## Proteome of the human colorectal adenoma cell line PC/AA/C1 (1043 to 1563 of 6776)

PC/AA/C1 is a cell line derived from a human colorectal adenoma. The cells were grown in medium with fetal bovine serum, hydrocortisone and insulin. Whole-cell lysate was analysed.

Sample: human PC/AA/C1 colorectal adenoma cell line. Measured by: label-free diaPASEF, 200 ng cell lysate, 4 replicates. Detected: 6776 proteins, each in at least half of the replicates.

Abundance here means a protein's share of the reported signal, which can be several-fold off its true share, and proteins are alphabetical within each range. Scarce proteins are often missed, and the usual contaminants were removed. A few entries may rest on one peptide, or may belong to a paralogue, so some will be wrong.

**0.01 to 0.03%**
  ACAA1, 3-ketoacyl-CoA thiolase, peroxisomal
  ACAT2, Acetyl-CoA acetyltransferase, cytosolic
  ACBD5, Acyl-CoA-binding domain-containing protein 5
  ACOT13, Acyl-coenzyme A thioesterase 13
  ACSL5, Long-chain-fatty-acid--CoA ligase 5
  ACTBL2, Beta-actin-like protein 2
  ACTR2, Actin-related protein 2
  ACTR3, Actin-related protein 3
  ADAM15, Disintegrin and metalloproteinase domain-containing protein 15
  AHCY, Adenosylhomocysteinase
  AIP, AH receptor-interacting protein
  AKAP1, A-kinase anchor protein 1, mitochondrial
  AKR1A1, Aldo-keto reductase family 1 member A1
  AKT1S1, Proline-rich AKT1 substrate 1
  ALDH1A1, Aldehyde dehydrogenase 1A1
  ALDH3A2, Aldehyde dehydrogenase family 3 member A2
  ALDH7A1, Alpha-aminoadipic semialdehyde dehydrogenase
  ALDH9A1, 4-trimethylaminobutyraldehyde dehydrogenase
  ANKRD10, Ankyrin repeat domain-containing protein 10
  ANXA1, Annexin A1
  ANXA9, Annexin A9
  APEX1, DNA repair nuclease/redox regulator APEX1
  API5, Apoptosis inhibitor 5
  APLP2, Amyloid beta precursor like protein 2
  ARF3/ARF1, ADP-ribosylation factor 3
  ARF4, ADP-ribosylation factor 4
  ARFIP2, Arfaptin-2
  ARL6IP5, PRA1 family protein 3
  ARL8B, ADP-ribosylation factor-like protein 8B
  ARPC4, Actin-related protein 2/3 complex subunit 4
  ASDURF, ASNSD1 upstream open reading frame protein
  ATF7IP, Activating transcription factor 7-interacting protein 1
  ATN1, Atrophin-1
  ATP5F1E/ATP5F1EP2, ATP synthase F(1) complex subunit epsilon, mitochondrial
  ATP5PB, ATP synthase peripheral stalk subunit b, mitochondrial
  ATP6AP1, V-type proton ATPase subunit S1
  B4GALNT3, Beta-1,4-N-acetylgalactosaminyltransferase 3
  BACC1, BPTF-associated chromatin complex component 1
  BAIAP2, BAR/IMD domain-containing adapter protein 2
  BBC3, Bcl-2-binding component 3, isoforms 1/2
  BBLN, Bublin coiled-coil protein
  BCL10, B-cell lymphoma/leukemia 10
  BCL7B, B-cell CLL/lymphoma 7 protein family member B
  BCL9L, B-cell CLL/lymphoma 9-like protein
  BID, BH3-interacting domain death agonist
  BIN1, Myc box-dependent-interacting protein 1
  BLOC1S1, Biogenesis of lysosome-related organelles complex 1 subunit 1
  BLOC1S3, Biogenesis of lysosome-related organelles complex 1 subunit 3
  BLOC1S4, Biogenesis of lysosome-related organelles complex 1 subunit 4
  BLOC1S5, Biogenesis of lysosome-related organelles complex 1 subunit 5
  BOLA3, BolA-like protein 3
  BTF3, Transcription factor BTF3
  BTF3L4, Transcription factor BTF3 homolog 4
  C11orf54, Ester hydrolase C11orf54
  C1orf122, Uncharacterized protein C1orf122
  C8orf82, UPF0598 protein C8orf82
  C9orf78, Splicing factor C9orf78
  CACYBP, Calcyclin-binding protein
  CALD1, Caldesmon
  CALML4, Calmodulin-like protein 4
  CAPG, Macrophage-capping protein
  CARD19, Caspase recruitment domain-containing protein 19
  CASK, Peripheral plasma membrane protein CASK
  CAT, Catalase
  CCDC47, PAT complex subunit CCDC47
  CCT2, T-complex protein 1 subunit beta
  CCT5, T-complex protein 1 subunit epsilon
  CD151, CD151 antigen
  CD276, CD276 antigen
  CD320, CD320 antigen
  CDC42, Cell division control protein 42 homolog
  CDC42EP1, Cdc42 effector protein 1
  CES2, Cocaine esterase
  CHAMP1, Chromosome alignment-maintaining phosphoprotein 1
  CHDH, Choline dehydrogenase, mitochondrial
  CIAO2B, Cytosolic iron-sulfur assembly component 2B
  CIAPIN1, Anamorsin
  CLIC5, Chloride intracellular channel protein 5
  CLINT1, Clathrin interactor 1
  CLPX, ATP-dependent clpX-like chaperone, mitochondrial
  CLTC, Clathrin heavy chain 1
  CLYBL, Citramalyl-CoA lyase, mitochondrial
  CNPY4, Protein canopy homolog 4
  COMMD8, COMM domain-containing protein 8
  COMMD9, COMM domain-containing protein 9
  COX16, Cytochrome c oxidase assembly protein COX16 homolog, mitochondrial
  COX6A1, Cytochrome c oxidase subunit 6A1, mitochondrial
  COX7A2L, Cytochrome c oxidase subunit 7A2-like, mitochondrial
  COX8A, Cytochrome c oxidase subunit 8A, mitochondrial
  CPD, Carboxypeptidase D
  CPSF4, Cleavage and polyadenylation specificity factor subunit 4
  CRK, Adapter molecule crk
  CSNK2B, Casein kinase II subunit beta
  CTNNB1, Catenin beta-1
  CTSH, Pro-cathepsin H
  CTSL, Procathepsin L
  CUSTOS, Protein CUSTOS
  CUX1, Homeobox protein cut-like 1
  CZIB, CXXC motif containing zinc binding protein
  DAG1, Dystroglycan 1
  DDOST, Dolichyl-diphosphooligosaccharide--protein glycosyltransferase 48 kDa subunit
  DDX39A, ATP-dependent RNA helicase DDX39A
  DDX5, Probable ATP-dependent RNA helicase DDX5
  DIDO1, Death-inducer obliterator 1
  DLAT, Dihydrolipoyllysine-residue acetyltransferase component of pyruvate dehydrogenase complex, mitochondrial
  DLGAP4, Disks large-associated protein 4
  DNAJB11, DnaJ homolog subfamily B member 11
  DNAJB12, DnaJ homolog subfamily B member 12
  DNAJC3, DnaJ homolog subfamily C member 3
  DNAJC5, DnaJ homolog subfamily C member 5
  DPP3, Dipeptidyl peptidase 3
  DRAP1, Dr1-associated corepressor
  DSP, Desmoplakin
  DUSP23, Dual specificity protein phosphatase 23
  DYNC1LI2, Cytoplasmic dynein 1 light intermediate chain 2
  DYNLL2, Dynein light chain 2, cytoplasmic
  E2F4, Transcription factor E2F4
  EDEM3, ER degradation-enhancing alpha-mannosidase-like protein 3
  EEF1E1, Eukaryotic translation elongation factor 1 epsilon-1
  EEF1G, Elongation factor 1-gamma
  EEF2, Elongation factor 2
  EIF2S2, Eukaryotic translation initiation factor 2 subunit 2
  EIF3K, Eukaryotic translation initiation factor 3 subunit K
  EIF4G1, Eukaryotic translation initiation factor 4 gamma 1
  ELAVL1, ELAV-like protein 1
  ELF1, ETS-related transcription factor Elf-1
  EMC10, ER membrane protein complex subunit 10
  EMC8, ER membrane protein complex subunit 8
  ENDOD1, Endonuclease domain-containing 1 protein
  EPB41L2, Band 4.1-like protein 2
  EPRS1, Bifunctional glutamate/proline--tRNA ligase
  EPS8L3, Epidermal growth factor receptor kinase substrate 8-like protein 3
  ERBB2, Receptor tyrosine-protein kinase erbB-2
  ERLIN2, Erlin-2
  EXOSC6, Exosome complex component MTR3
  FAHD1, Oxaloacetate tautomerase FAHD1, mitochondrial
  FAM114A2, Protein FAM114A2
  FAM98B, Protein FAM98B
  FBLIM1, Filamin-binding LIM protein 1
  FDX2, Ferredoxin-2, mitochondrial
  FGFR1OP2, FGFR1 oncogene partner 2
  FKBP14, Peptidyl-prolyl cis-trans isomerase FKBP14
  FLOT2, Flotillin-2
  FOXK1, Forkhead box protein K1
  FXYD3, FXYD domain-containing ion transport regulator 3
  GAA, Lysosomal alpha-glucosidase
  GCA, Grancalcin
  GCC1, GRIP and coiled-coil domain-containing protein 1
  GEMIN2, Gem-associated protein 2
  GID8, Glucose-induced degradation protein 8 homolog
  GLB1, Beta-galactosidase
  GLG1, Golgi apparatus protein 1
  GLOD4, Glyoxalase domain-containing protein 4
  GLRX, Glutaredoxin-1
  GLUD1, Glutamate dehydrogenase 1, mitochondrial
  GMDS, GDP-mannose 4,6 dehydratase
  GNG5, Guanine nucleotide-binding protein G(I)/G(S)/G(O) subunit gamma-5
  GOLGA1, Golgin subfamily A member 1
  GOLGA4, Golgin subfamily A member 4
  GORASP2, Golgi reassembly-stacking protein 2
  GOT1, Aspartate aminotransferase, cytoplasmic
  GPI, Glucose-6-phosphate isomerase
  GPKOW, G-patch domain and KOW motifs-containing protein
  GPS2, G protein pathway suppressor 2
  GPX2, Glutathione peroxidase 2
  GSKIP, GSK3B-interacting protein
  GSN, Gelsolin
  GSS, Glutathione synthetase
  GSTO1, Glutathione S-transferase omega-1
  GTF2F1, General transcription factor IIF subunit 1
  GTF2H5, General transcription factor IIH subunit 5
  GUSB, Beta-glucuronidase
  HADHB, Trifunctional enzyme subunit beta, mitochondrial
  HDGFL2, Hepatoma-derived growth factor-related protein 2
  HIBCH, 3-hydroxyisobutyryl-CoA hydrolase, mitochondrial
  HIGD1A, HIG1 domain family member 1A, mitochondrial
  HNF1A, Hepatocyte nuclear factor 1-alpha
  HNRNPH1, Heterogeneous nuclear ribonucleoprotein H1
  HNRNPU, Heterogeneous nuclear ribonucleoprotein U
  HRAS, GTPase HRas
  HSCB, Iron-sulfur cluster co-chaperone protein HscB
  HSPA4, Heat shock 70 kDa protein 4
  HSPB1, Heat shock protein beta-1
  HTATSF1, 17S U2 SnRNP complex component HTATSF1
  HYPK, Huntingtin-interacting protein K
  IDI1, Isopentenyl-diphosphate Delta-isomerase 1
  IFIT3, Interferon-induced protein with tetratricopeptide repeats 3
  IGF2R, Cation-independent mannose-6-phosphate receptor
  IGFBP3, Insulin-like growth factor-binding protein 3
  IL18, Interleukin-18
  IQGAP1, Ras GTPase-activating-like protein IQGAP1
  ISCA2, Iron-sulfur cluster assembly 2 homolog, mitochondrial
  ITGA2, Integrin alpha-2
  ITGA5, Integrin alpha-5
  IWS1, Protein IWS1 homolog
  JAG1, Protein jagged-1
  JUND, Transcription factor JunD
  KDM5C, Lysine-specific demethylase 5C
  KGD4, Alpha-ketoglutarate dehydrogenase component 4
  KIAA0319L, Dyslexia-associated protein KIAA0319-like protein
  KIAA1217, Sickle tail protein homolog
  KITLG, Kit ligand
  KLC2, Kinesin light chain 2
  KLC4, Kinesin light chain 4
  KPNB1, Importin subunit beta-1
  LAMC1, Laminin subunit gamma-1
  LAP3, Cytosol aminopeptidase
  LCN2, Neutrophil gelatinase-associated lipocalin
  LDLR, Low-density lipoprotein receptor
  LEO1, RNA polymerase-associated protein LEO1
  LGMN, Legumain
  LMNB2, Lamin-B2
  LNPEP, Leucyl-cystinyl aminopeptidase
  LNPK, Endoplasmic reticulum junction formation protein lunapark
  LRRFIP2, Leucine-rich repeat flightless-interacting protein 2
  LSM12, Protein LSM12
  LYRM7, Complex III assembly factor LYRM7
  MAD1L1, Mitotic spindle assembly checkpoint protein MAD1
  MAGOH, Protein mago nashi homolog
  MAN2B2, Epididymis-specific alpha-mannosidase
  MBD2, Methyl-CpG-binding domain protein 2
  MBD3, Methyl-CpG-binding domain protein 3
  MCRIP1, Mapk-regulated corepressor-interacting protein 1
  MDH1, Malate dehydrogenase, cytoplasmic
  MECR, Enoyl-[acyl-carrier-protein] reductase, mitochondrial
  MED11, Mediator of RNA polymerase II transcription subunit 11
  MED15, Mediator of RNA polymerase II transcription subunit 15
  MED28, Mediator of RNA polymerase II transcription subunit 28
  MED30, Mediator of RNA polymerase II transcription subunit 30
  MED8, Mediator of RNA polymerase II transcription subunit 8
  MFAP1, Microfibrillar-associated protein 1
  MGAM2, Probable maltase-glucoamylase 2
  MIER1, Mesoderm induction early response protein 1
  MISP3, MISP family member 3
  MME, Neprilysin
  MPZL1, Myelin protein zero-like protein 1
  MRPL19, Large ribosomal subunit protein bL19m
  MSI2, RNA-binding protein Musashi homolog 2
  MTIF3, Translation initiation factor IF-3, mitochondrial
  MVP, Major vault protein
  MYDGF, Myeloid-derived growth factor
  MYH14, Myosin-14
  MZT2B, Mitotic-spindle organizing protein 2B
  NAA10, N-alpha-acetyltransferase 10
  NAA38, N-alpha-acetyltransferase 38, NatC auxiliary subunit
  NAAA, N-acylethanolamine-hydrolyzing acid amidase
  NAPA, Alpha-soluble NSF attachment protein
  NAXE, NAD(P)H-hydrate epimerase
  NDUFA7, NADH dehydrogenase [ubiquinone] 1 alpha subcomplex subunit 7
  NDUFAF4, NADH dehydrogenase [ubiquinone] 1 alpha subcomplex assembly factor 4
  NDUFAF8, NADH dehydrogenase [ubiquinone] 1 alpha subcomplex assembly factor 8
  NDUFB3, NADH dehydrogenase [ubiquinone] 1 beta subcomplex subunit 3
  NDUFB7, NADH dehydrogenase [ubiquinone] 1 beta subcomplex subunit 7
  NDUFS4, NADH dehydrogenase [ubiquinone] iron-sulfur protein 4, mitochondrial
  NEB, Nebulin
  NEBL, Nebulette
  NECTIN2, Nectin-2
  NEU1, Sialidase-1
  NGRN, Neugrin
  NMT1, Glycylpeptide N-tetradecanoyltransferase 1
  NOL3, Nucleolar protein 3
  NOTCH1, Neurogenic locus notch homolog protein 1
  NPC1, NPC intracellular cholesterol transporter 1
  NPM3, Nucleoplasmin-3
  NPTN, Neuroplastin
  NQO1, NAD(P)H dehydrogenase [quinone] 1
  NUDCD2, NudC domain-containing protein 2
  NUDT21, Cleavage and polyadenylation specificity factor subunit 5
  NUDT9, ADP-ribose pyrophosphatase, mitochondrial
  NUP54, Nucleoporin p54
  OGFR, Opioid growth factor receptor
  OS9, Protein OS-9
  OSTF1, Osteoclast-stimulating factor 1
  OVCA2, Esterase OVCA2
  OXSR1, Serine/threonine-protein kinase OSR1
  P4HA1, Prolyl 4-hydroxylase subunit alpha-1
  PA2G4, Proliferation-associated protein 2G4
  PABPC1, Polyadenylate-binding protein 1
  PACSIN2, Protein kinase C and casein kinase substrate in neurons protein 2
  PAF1, RNA polymerase II-associated factor 1 homolog
  PAK2, Serine/threonine-protein kinase PAK 2
  PAWR, PRKC apoptosis WT1 regulator protein
  PBXIP1, Pre-B-cell leukemia transcription factor-interacting protein 1
  PCM1, Pericentriolar material 1 protein
  PCYOX1, Prenylcysteine oxidase 1
  PDCD10, Programmed cell death protein 10
  PDHX, Pyruvate dehydrogenase protein X component, mitochondrial
  PDRG1, p53 and DNA damage-regulated protein 1
  PDZD11, PDZ domain-containing protein 11
  PEA15, Astrocytic phosphoprotein PEA-15
  PEX19, Peroxisomal biogenesis factor 19
  PGAM5, Serine/threonine-protein phosphatase PGAM5, mitochondrial
  PHB2, Prohibitin-2
  PHLDA1, Pleckstrin homology-like domain family A member 1
  PLOD3, Multifunctional procollagen lysine hydroxylase and glycosyltransferase LH3
  PLS1, Plastin-1
  PLSCR1, Phospholipid scramblase 1
  PLXNB2, Plexin-B2
  POLR2E, DNA-directed RNA polymerases I, II, and III subunit RPABC1
  POLR2F, DNA-directed RNA polymerases I, II, and III subunit RPABC2
  POLR2J, DNA-directed RNA polymerase II subunit RPB11-a
  PPP1CA, Serine/threonine-protein phosphatase PP1-alpha catalytic subunit
  PPP1CB, Serine/threonine-protein phosphatase PP1-beta catalytic subunit
  PPP1R12A, Protein phosphatase 1 regulatory subunit 12A
  PPP1R9B, Neurabin-2
  PPP2R1A, Serine/threonine-protein phosphatase 2A 65 kDa regulatory subunit A alpha isoform
  PPP3R1, Calcineurin subunit B type 1
  PROM1, Prominin-1
  PRRC1, Protein PRRC1
  PRSS8, Prostasin
  PSAT1, Phosphoserine aminotransferase
  PSMD13, 26S proteasome non-ATPase regulatory subunit 13
  PSMD14, 26S proteasome non-ATPase regulatory subunit 14
  PSMD7, 26S proteasome non-ATPase regulatory subunit 7
  PSMD9, 26S proteasome non-ATPase regulatory subunit 9
  PSME3IP1, PSME3-interacting protein
  PSPC1, Paraspeckle component 1
  PTPRJ, Receptor-type tyrosine-protein phosphatase eta
  PUM1, Pumilio homolog 1
  PXN, Paxillin
  PYCARD, Apoptosis-associated speck-like protein containing a CARD
  PYM1, Partner of Y14 and mago
  RAB18, Ras-related protein Rab-18
  RAB5B, Ras-related protein Rab-5B
  RAB5C, Ras-related protein Rab-5C
  RAB6A, Ras-related protein Rab-6A
  RAB7A, Ras-related protein Rab-7a
  RAB8A, Ras-related protein Rab-8A
  RABEP2, Rab GTPase-binding effector protein 2
  RACK1, Small ribosomal subunit protein RACK1
  RANBP3, Ran-binding protein 3
  RANGAP1, Ran GTPase-activating protein 1
  RAP1A, Ras-related protein Rap-1A
  RAP2B, Ras-related protein Rap-2b
  RBBP7, Histone-binding protein RBBP7
  RBM14, RNA-binding protein 14
  RBM8A, RNA-binding protein 8A
  RBMXL1, RNA binding motif protein, X-linked-like-1
  RCC1, Regulator of chromosome condensation
  RCOR1, REST corepressor 1
  RCOR3, REST corepressor 3
  REEP5, Receptor expression-enhancing protein 5
  REXO2, Oligoribonuclease, mitochondrial
  RGCC, Regulator of cell cycle RGCC
  RING1, E3 ubiquitin-protein ligase RING1
  RMDN1, Regulator of microtubule dynamics protein 1
  RNASEH2C, Ribonuclease H2 subunit C
  RNF167, E3 ubiquitin-protein ligase RNF167
  RNF181, E3 ubiquitin-protein ligase RNF181
  RPE, Ribulose-phosphate 3-epimerase
  RPL15, Large ribosomal subunit protein eL15
  RPL23A, Large ribosomal subunit protein uL23
  RPL29, Large ribosomal subunit protein eL29
  RPL36AL, Ribosomal protein eL42-like
  RPL9, Large ribosomal subunit protein uL6
  RPN1, Dolichyl-diphosphooligosaccharide--protein glycosyltransferase subunit 1
  RPS10, Small ribosomal subunit protein eS10
  RPS13, Small ribosomal subunit protein uS15
  RPS17, Small ribosomal subunit protein eS17
  RPS7, Small ribosomal subunit protein eS7
  RTCB, RNA-splicing ligase RtcB homolog
  RTN3, Reticulon-3
  RUVBL1, RuvB-like 1
  RWDD4, RWD domain-containing protein 4
  SAR1A, Small COPII coat GTPase SAR1A
  SARG, Specifically androgen-regulated gene protein
  SCO1, Protein SCO1 homolog, mitochondrial
  SCRIB, Protein scribble homolog
  SDHA, Succinate dehydrogenase [ubiquinone] flavoprotein subunit, mitochondrial
  SEL1L, Protein sel-1 homolog 1
  SELENBP1, Methanethiol oxidase
  SEPHS1, Selenide, water dikinase 1
  SEPTIN9, Septin-9
  SERINC5, Serine incorporator 5
  SERPINI1, Neuroserpin
  SF3B6, Splicing factor 3B subunit 6
  SGSH, N-sulphoglucosamine sulphohydrolase
  SH3GL1, Endophilin-A2
  SHTN1, Shootin-1
  SIL1, Nucleotide exchange factor SIL1
  SLC39A6, Zinc transporter ZIP6
  SLC44A2, Choline transporter-like protein 2
  SLC7A5, Large neutral amino acids transporter small subunit 1
  SMARCC2, SWI/SNF complex subunit SMARCC2
  SNAP29, Synaptosomal-associated protein 29
  SNAPIN, SNARE-associated protein Snapin
  SNRNP70, U1 small nuclear ribonucleoprotein 70 kDa
  SNRPB/SNRPN, Small nuclear ribonucleoprotein-associated proteins B and B'
  SNX12, Sorting nexin-12
  SNX3, Sorting nexin-3
  SOD1, Superoxide dismutase [Cu-Zn]
  SORD, Sorbitol dehydrogenase
  SPCS3, Signal peptidase complex subunit 3
  SPR, Sepiapterin reductase
  SRRT, Serrate RNA effector molecule homolog
  SS18, Protein SSXT
  SSB, Lupus La protein
  SSNA1, Microtubule nucleation factor SSNA1
  STAM, Signal transducing adapter molecule 1
  STIM1, Stromal interaction molecule 1
  STUB1, E3 ubiquitin-protein ligase CHIP
  STX16, Syntaxin-16
  STX3, Syntaxin-3
  SULT2B1, Sulfotransferase 2B1
  SUMO2, Small ubiquitin-related modifier 2
  SUPT4H1, Transcription elongation factor SPT4
  SYNGR2, Synaptogyrin-2
  TACC2, Transforming acidic coiled-coil-containing protein 2
  TACC3, Transforming acidic coiled-coil-containing protein 3
  TAF9, Transcription initiation factor TFIID subunit 9
  TALDO1, Transaldolase
  TAPBP, Tapasin
  TARDBP, TAR DNA-binding protein 43
  TCEA1, Transcription elongation factor A protein 1
  TCP1, T-complex protein 1 subunit alpha
  TESC, Calcineurin B homologous protein 3
  TFRC, Transferrin receptor protein 1
  THOC7, THO complex subunit 7
  TIMP1, Metalloproteinase inhibitor 1
  TJP2, Tight junction protein 2
  TLR3, Toll-like receptor 3
  TM7SF3, Transmembrane 7 superfamily member 3
  TM9SF4, Transmembrane 9 superfamily member 4
  TMEM176B, Transmembrane protein 176B
  TMEM63A, Mechanosensitive cation channel TMEM63A
  TMPRSS2, Transmembrane protease serine 2
  TNFRSF10C
  TNFRSF10D, Tumor necrosis factor receptor superfamily member 10D
  TOLLIP, Toll-interacting protein
  TOM1, Target of Myb1 membrane trafficking protein
  TOMM20, Mitochondrial import receptor subunit TOM20 homolog
  TOMM40, Mitochondrial import receptor subunit TOM40 homolog
  TOMM70, Mitochondrial import receptor subunit TOM70
  TOR1AIP1, Torsin-1A-interacting protein 1
  TOX4, TOX high mobility group box family member 4
  TPD52L1, Tumor protein D53
  TRA2B, Transformer-2 protein homolog beta
  TRAP1, Heat shock protein 75 kDa, mitochondrial
  TRIP11, Thyroid receptor-interacting protein 11
  TRIR, Telomerase RNA component interacting RNase
  TSPO, Translocator protein
  TTC19, Tetratricopeptide repeat protein 19, mitochondrial
  UACA, Uveal autoantigen with coiled-coil domains and ankyrin repeats
  UBA1, Ubiquitin-like modifier-activating enzyme 1
  UBAP2, Ubiquitin-associated protein 2
  UBE2C, Ubiquitin-conjugating enzyme E2 C
  UBE2H, Ubiquitin-conjugating enzyme E2 H
  UBE2K, Ubiquitin-conjugating enzyme E2 K
  UBE2M, NEDD8-conjugating enzyme Ubc12
  UBE2V2, Ubiquitin-conjugating enzyme E2 variant 2
  UBFD1, Ubiquitin domain-containing protein UBFD1
  UBXN7, UBX domain-containing protein 7
  UFC1, Ubiquitin-fold modifier-conjugating enzyme 1
  UQCC3, Ubiquinol-cytochrome-c reductase complex assembly factor 3
  UQCC4, Ubiquinol-cytochrome c reductase complex assembly factor 4
  VASP, Vasodilator-stimulated phosphoprotein
  VDAC3, Non-selective voltage-gated ion channel VDAC3
  VMA22, Vacuolar ATPase assembly protein VMA22
  VPS25, Vacuolar protein-sorting-associated protein 25
  VPS28, Vacuolar protein sorting-associated protein 28 homolog
  WAC, WW domain-containing adapter protein with coiled-coil
  WBP11, WW domain-binding protein 11
  WBP4, WW domain-binding protein 4
  WDR1, WD repeat-containing protein 1
  XRCC5, X-ray repair cross-complementing protein 5
  XRCC6, X-ray repair cross-complementing protein 6
  YBX1, Y-box-binding protein 1
  YLPM1, YLP motif-containing protein 1
  ZC3H4, Zinc finger CCCH domain-containing protein 4
  ZCCHC8, Zinc finger CCHC domain-containing protein 8
  ZFAND6, AN1-type zinc finger protein 6
  ZNHIT3, Zinc finger HIT domain-containing protein 3
  ZPR1, Zinc finger protein ZPR1

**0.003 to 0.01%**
  ABI1, Abl interactor 1
  ACY1, Aminoacylase-1
  ANXA13, Annexin A13
  ARMC10, Armadillo repeat-containing protein 10
  ASPH, Aspartyl/asparaginyl beta-hydroxylase
  ATIC, Bifunctional purine biosynthesis protein ATIC
  ATP5MK, ATP synthase F(0) complex subunit k, mitochondrial
  BORCS8, BLOC-1-related complex subunit 8
  C9orf40, Uncharacterized protein C9orf40
  CHCHD1, Small ribosomal subunit protein mS37
  CLIC4, Chloride intracellular channel protein 4
  CLIP2, CAP-Gly domain-containing linker protein 2
  CRYZ, Quinone oxidoreductase
  DNAJA3, DnaJ homolog subfamily A member 3, mitochondrial
  EIF3H, Eukaryotic translation initiation factor 3 subunit H
  GARS1, Glycine--tRNA ligase
  GDPD3, Lysophospholipase D GDPD3
  GPR107, Protein GPR107
  HAGH, Hydroxyacylglutathione hydrolase, mitochondrial
  HDGFL3, Hepatoma-derived growth factor-related protein 3
  INIP, SOSS complex subunit C
  ITPRID2, Protein ITPRID2
  LMTK2, Serine/threonine-protein kinase LMTK2
  MAP7, Ensconsin
  MNAT1, CDK-activating kinase assembly factor MAT1
  MRPL46, Large ribosomal subunit protein mL46
  MTHFD2, Bifunctional methylenetetrahydrofolate dehydrogenase/cyclohydrolase, mitochondrial
  NDUFA10, NADH dehydrogenase [ubiquinone] 1 alpha subcomplex subunit 10, mitochondrial
  NUP58, Nucleoporin p58/p45
  PAIP1, Polyadenylate-binding protein-interacting protein 1
  PIP4P1, Type 1 phosphatidylinositol 4,5-bisphosphate 4-phosphatase
  PISD, Phosphatidylserine decarboxylase proenzyme, mitochondrial
  PLGRKT, Plasminogen receptor (KT)
  PPDPF, Pancreatic progenitor cell differentiation and proliferation factor
  PSMC2, 26S proteasome regulatory subunit 7
  PSMC4, 26S proteasome regulatory subunit 6B
  PSMC6, 26S proteasome regulatory subunit 10B
  RAB9A, Ras-related protein Rab-9A
  RBM17, Splicing factor 45
  REPS2, RalBP1-associated Eps domain-containing protein 2
  RFXAP, Regulatory factor X-associated protein
  RNF7, RING-box protein 2
  RP2, Protein XRP2
  SEC61G, Protein transport protein Sec61 subunit gamma
  TMEM9B, Transmembrane protein 9B
  TMX1, Thioredoxin-related transmembrane protein 1
  USF2, Upstream stimulatory factor 2
  VCL, Vinculin